Title: CCT2, Chaperonin containing TCP1 subunit 2, Canis lupus

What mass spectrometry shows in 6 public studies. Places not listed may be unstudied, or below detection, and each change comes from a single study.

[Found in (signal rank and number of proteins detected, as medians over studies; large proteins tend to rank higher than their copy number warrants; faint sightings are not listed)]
• SI-6 cells (Canis lupus familiaris with Influenza A virus) [rank 75 of 1300 (1 study)]
• MDCK cells (Canis lupus familiaris with Influenza A virus) [rank 91 of 1300 (1 study)]
• cerebrospinal fluid [rank 88 of 1000 (1 study)]
• endothelial colony-forming cells [rank 660 of 7200 (1 study)]
• mammary tumor [rank 400 of 2000 (1 study)]

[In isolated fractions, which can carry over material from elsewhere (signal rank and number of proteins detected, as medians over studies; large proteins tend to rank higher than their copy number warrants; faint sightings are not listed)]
• dog uterine stromal cells, extracellular vesicles [rank 280 of 2200 (1 study)]
• jejunum, mucus [rank 480 of 3500 (1 study)]
• duodenum, mucus [rank 530 of 3300 (1 study)]
• ileum, mucus [rank 550 of 3100 (1 study)]
• distal colon, mucus [rank 680 of 3600 (1 study)]
• proximal colon, mucus [rank 690 of 3200 (1 study)]
• cecum, mucus [rank 700 of 2700 (1 study)]